Title: Sh3glb1 (Endophilin-B1) in Mus musculus (entries 1 to 182 of 364)

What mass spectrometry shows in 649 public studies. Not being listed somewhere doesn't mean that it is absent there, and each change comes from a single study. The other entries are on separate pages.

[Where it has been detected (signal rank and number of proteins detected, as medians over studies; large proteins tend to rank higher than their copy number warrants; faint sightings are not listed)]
• liver sinusoidal endothelial cells: no. 500 of 6500 (1 study)
• cultured microglia: no. 620 of 7000 (1 study)
• visceral adipose tissue: no. 680 of 6300 (2 studies, 420 to 940)
• primary myoblasts: no. 650 of 5000 (2 studies, 400 to 900)
• splenic red pulp macrophages: no. 760 of 6400 (1 study)
• C2C12 myotubes: no. 590 of 3700 (4 studies, 520 to 910)
• subcutaneous adipose tissue: no. 770 of 6200 (2 studies, 660 to 880)
• small cell lung cancer cells: no. 770 of 5700 (1 study)
• gonadal adipose tissue: no. 860 of 6400 (1 study)
• primary neurons: no. 1000 of 9200 (1 study)
• pancreatic cancer cells: no. 930 of 7100 (1 study)
• C2C12 cells: no. 860 of 6100 (2 studies, 650 to 1100)
• hippocampal neurons: no. 950 of 7300 (2 studies, 890 to 1000)
• epididymal white adipose tissue: no. 830 of 4800 (5 studies, 320 to 1300)
• immortalized bone marrow-derived macrophages: no. 800 of 4400 (5 studies, 710 to 1600)
• GT1-7 cells: no. 750 of 3700 (1 study)
• microglia: no. 950 of 6000 (9 studies, middle half 580 to 1100)
• liver endothelial cells: no. 800 of 4100 (1 study)
• macrophages: no. 940 of 5500 (2 studies, 780 to 1100)
• diaphragm: no. 1000 of 6100 (1 study)
• femur: no. 1000 of 6200 (1 study)
• testis: no. 960 of 5200 (9 studies, middle half 850 to 1500)
• lung fibroblasts: no. 1100 of 7100 (1 study)
• pelvis: no. 1100 of 6100 (1 study)
• forearm bone: no. 1100 of 6400 (1 study)
• astrocytes: no. 1200 of 6800 (2 studies, 870 to 1400)
• forebrain: no. 1200 of 7600 (1 study)
• pericytes: no. 1000 of 5000 (1 study)
• round spermatids: no. 1000 of 5200 (1 study)
• subcutaneous white adipose tissue: no. 1100 of 6100 (3 studies, 900 to 1500)
• iKras PDAC cells: no. 1000 of 5100 (1 study)
• bEnd.3 cells: no. 1100 of 5300 (2 studies, 930 to 1200)
• cortex: no. 1100 of 5400 (2 studies, 720 to 1500)
• MutuDC cells: no. 1200 of 6400 (1 study)
• peritoneal macrophages: no. 1300 of 6800 (1 study)
• cardiac endothelial cells: no. 720 of 2100 (1 study)
• spinal cord neural stem cells: no. 1100 of 5400 (1 study)
• cardiac outflow tract: no. 1200 of 6200 (1 study)
• aortic arch: no. 640 of 1700 (1 study)
• gonadal white adipocytes: no. 1400 of 7600 (1 study)
• glomeruli: no. 1600 of 9700 (1 study)
• osteoclasts: no. 960 of 3400 (1 study)
• soleus muscle: no. 1100 of 4500 (6 studies, 750 to 1500)
• muscle stem cells: no. 1300 of 5900 (2 studies, 740 to 1800)
• Hoxb8-derived macrophages: no. 1200 of 5100 (2 studies, 920 to 1500)
• muscle-tendon junction: no. 980 of 3400 (1 study)
• intestinal crypts: no. 1000 of 3800 (2 studies, 880 to 1200)
• posterior presomitic mesoderm: no. 1500 of 7400 (1 study)
• anterior presomitic mesoderm: no. 1500 of 7500 (1 study)
• colon (Mus musculus with Citrobacter rodentium): no. 1200 of 4700 (1 study)
• midbrain: no. 1200 of 5100 (1 study)
• right atrium: no. 1300 of 5500 (2 studies)
• cortical neurons (Mus musculus with West Nile virus): no. 1200 of 4800 (1 study)
• renal proximal tubule cells: no. 790 of 2000 (1 study)
• kidney glomerulus: no. 1700 of 8800 (1 study)
• skin fibroblasts: no. 1300 of 5400 (1 study)
• muscle satellite cells: no. 930 of 2700 (1 study)
• MEF cells: no. 1300 of 5100 (1 study)
• CT26 cells: no. 830 of 2100 (1 study)
• peritoneal exudate cells: no. 1200 of 4700 (1 study)
• pancreatic islets: no. 1400 of 5900 (5 studies, 880 to 2000)
• calvaria: no. 1200 of 4600 (1 study)
• tenocytes: no. 1400 of 6200 (1 study)
• RIL-175 cells: no. 800 of 1900 (1 study)
• heart left ventricle: no. 1200 of 4600 (4 studies, 980 to 2200)
• bone marrow-derived macrophages: no. 1200 of 4300 (12 studies, middle half 1100 to 1400)
• MPC3 cells: no. 940 of 2500 (1 study)
• spleen: no. 1500 of 6300 (12 studies, middle half 1200 to 1900)
• striatum: no. 1400 of 5700 (7 studies, 890 to 2400)
• nucleus accumbens: no. 1400 of 5400 (1 study)
• heart: no. 1200 of 3900 (29 studies, middle half 1000 to 1400)
• LM3 cells: no. 1400 of 5800 (1 study)
• corpus callosum: no. 1400 of 5100 (2 studies, 800 to 1900)
• gastrocnemius muscle: no. 1000 of 3100 (6 studies, 950 to 1700)
• left atrium: no. 1400 of 5300 (2 studies)
• cortico-hippocampal neurons: no. 1200 of 3800 (1 study)
• podocytes: no. 1400 of 5500 (2 studies, 1400 to 1500)
• Pfa1 cells: no. 1200 of 4100 (1 study)
• lung: no. 1400 of 5000 (21 studies, middle half 910 to 1900)
• brown adipose tissue: no. 1200 of 3800 (12 studies, middle half 1100 to 1500)
• cortical neurons: no. 1400 of 5200 (8 studies, middle half 1200 to 1600)
• MH22a cells: no. 1600 of 6300 (1 study)
• BV-2 cells: no. 1500 of 6000 (5 studies, 1100 to 4000)
• sublingual gland: no. 1200 of 3900 (1 study)
• blood myeloid cells: no. 1500 of 6000 (1 study)
• intestine: no. 1700 of 7600 (3 studies, 1600 to 2800)
• preCFU-E bone marrow progenitors: no. 1300 of 4400 (1 study)
• inhibitory forebrain neurons: no. 1200 of 3800 (1 study)
• fibroblasts: no. 1600 of 6400 (2 studies, 1500 to 1800)
• bone marrow: no. 1600 of 6200 (3 studies, 1400 to 1900)
• cecal submucosal edema: no. 930 of 2100 (1 study)
• cortical astrocytes: no. 1700 of 6500 (1 study)
• muscle: no. 1200 of 3500 (2 studies)
• right ventricle: no. 1500 of 4900 (3 studies, 1200 to 1600)
• lung tumor: no. 1500 of 5000 (2 studies, 1400 to 1500)
• Renca cells: no. 630 of 920 (1 study)
• alveolar macrophages: no. 1300 of 4000 (1 study)
• somites: no. 1800 of 7500 (1 study)
• hepatoma cells: no. 1900 of 8600 (1 study)
• mast cells: no. 1700 of 6600 (1 study)
• adipose tissue: no. 1700 of 6500 (1 study)
• embryonic fibroblasts: no. 1500 of 4800 (26 studies, middle half 1100 to 1600)
• NIH-3T3 cells: no. 1500 of 4900 (7 studies, 1200 to 2000)
• neural stem cells: no. 1300 of 4000 (3 studies, 1200 to 3200)
• cortical GFP-negative cells: no. 1300 of 3900 (2 studies, 1300 to 1400)
• preosteoclasts: no. 1600 of 5600 (1 study)
• synovial fluid cells: no. 1200 of 3100 (1 study)
• dentate gyrus: no. 1300 of 3800 (2 studies, 800 to 1800)
• immortalized macrophages: no. 1300 of 3400 (2 studies, 960 to 1500)
• tendon: no. 1200 of 3000 (2 studies)
• frontal cortex: no. 1600 of 5400 (2 studies, 1400 to 1800)
• C2C12 myoblasts: no. 900 of 1700 (1 study)
• quadriceps muscle: no. 1200 of 3100 (3 studies, 510 to 1500)
• cerebellum: no. 1700 of 6000 (7 studies, 1600 to 2200)
• skeletal muscle: no. 1300 of 3500 (14 studies, middle half 1100 to 1700)
• AML cells: no. 1600 of 5600 (1 study)
• calvarial osteoblasts: no. 1500 of 4800 (1 study)
• hepatocellular carcinoma tumor: no. 730 of 1100 (1 study)
• rectus femoris muscle: no. 1100 of 2700 (1 study)
• lung neutrophils: no. 1400 of 4000 (2 studies, 800 to 2000)
• thymus: no. 2000 of 7800 (3 studies, 1700 to 2100)
• liver-recruited macrophages: no. 1500 of 4600 (1 study)
• bone marrow neutrophils: no. 1400 of 4000 (3 studies, 790 to 1700)
• dorsal root ganglion macrophages: no. 970 of 1900 (1 study)
• Purkinje cells: no. 1200 of 2600 (1 study)
• olfactory bulb: no. 1400 of 3600 (3 studies, 1200 to 1500)
• spinal cord stem cell cultures: no. 1600 of 4900 (1 study)
• preMegE bone marrow progenitors: no. 1500 of 4200 (1 study)
• CD4+ T cells: no. 1900 of 7100 (7 studies, 1800 to 3200)
• large intestine: no. 2000 of 7300 (1 study)
• Th2 cells: no. 2000 of 7200 (2 studies, 1800 to 2100)
• aorta: no. 1500 of 4400 (3 studies, 600 to 1800)
• sciatic nerve: no. 1600 of 4500 (5 studies, 1200 to 2100)
• cortical thymic epithelial cells: no. 1300 of 2900 (1 study)
• late 1-cell embryo: no. 1700 of 5200 (2 studies, 1600 to 1800)
• hypothalamus: no. 1800 of 6200 (6 studies, 1000 to 2700)
• activated B cells: no. 2100 of 7800 (2 studies, 1900 to 2200)
• left ventricle: no. 1600 of 4800 (5 studies, 830 to 1800)
• tail tendon: no. 1100 of 2300 (1 study)
• cardiomyocytes: no. 1800 of 5800 (2 studies, 1100 to 2500)
• Hepa 1-6 cells: no. 1900 of 6100 (2 studies, 1600 to 2100)
• B cells: no. 1800 of 6000 (3 studies, 1700 to 3500)
• J774A.1 cells: no. 1800 of 5900 (1 study)
• glomerular endothelial cells: no. 1500 of 4000 (1 study)
• spleen B cells: no. 1800 of 5900 (2 studies, 1800 to 1900)
• Paneth cells (Mus musculus with Salmonella enterica): no. 1600 of 4600 (1 study)
• cerebral cortex: no. 1800 of 5600 (12 studies, middle half 1400 to 2100)
• Th17 cells: no. 1600 of 4600 (2 studies, 1600 to 1700)
• 3T3-L1 adipocytes: no. 1300 of 3000 (1 study)
• bone marrow monocytes: no. 1600 of 4100 (1 study)
• mammary tumor cells: no. 1300 of 2700 (1 study)
• peripheral nerve: no. 1300 of 2900 (1 study)
• Paneth cells: no. 1700 of 4600 (1 study)
• submandibular gland: no. 1500 of 3900 (1 study)
• lung tumor-derived cells: no. 1100 of 2000 (1 study)
• late 2-cell embryo: no. 1800 of 5200 (2 studies, 1700 to 2000)
• dorsal root ganglion: no. 2200 of 7600 (2 studies, 1900 to 2400)
• kidney medullary cells: no. 1600 of 4200 (1 study)
• reticulocytes: no. 1100 of 2000 (1 study)
• brain: no. 1700 of 4400 (41 studies, middle half 1300 to 2100)
• mixed forebrain culture: no. 1500 of 3300 (1 study)
• embryo head: no. 2200 of 7400 (1 study)
• hippocampus: no. 1800 of 4900 (29 studies, middle half 1500 to 2200)
• pre-B cells: no. 1400 of 3000 (2 studies, 840 to 2000)
• TtT/GF cells: no. 1100 of 2000 (1 study)
• neocortex: no. 1800 of 5100 (1 study)
• MII oocytes: no. 1900 of 5200 (2 studies, 1700 to 2100)
• lens fiber cells: no. 1200 of 2300 (1 study)
• RAW264.7 cells: no. 1800 of 5100 (4 studies, 1300 to 2200)
• marginal zone B cells: no. 1800 of 4900 (1 study)
• splenic marginal zone B cells: no. 1800 of 4900 (1 study)
• spinal cord macrophages: no. 2400 of 8400 (1 study)
• tibialis anterior muscle: no. 1300 of 2400 (2 studies, 1000 to 1600)
• peritoneal mast cells: no. 1800 of 4700 (1 study)
• monocytic MDSCs: no. 1200 of 1900 (1 study)
• CD8+ T cells: no. 2200 of 6700 (12 studies, middle half 2100 to 2400)
• neuroblastoma tumor: no. 2400 of 8200 (2 studies, 2300 to 2600)
• AML12 cells: no. 1700 of 4100 (3 studies, 1500 to 1700)
• T cells: no. 2100 of 6100 (3 studies, 2100 to 2300)
• stomach: no. 2400 of 7700 (3 studies, 1800 to 2500)
• cultured hippocampal neurons: no. 1800 of 4400 (1 study)
• colon epithelial cells: no. 2100 of 5800 (4 studies, 1000 to 3100)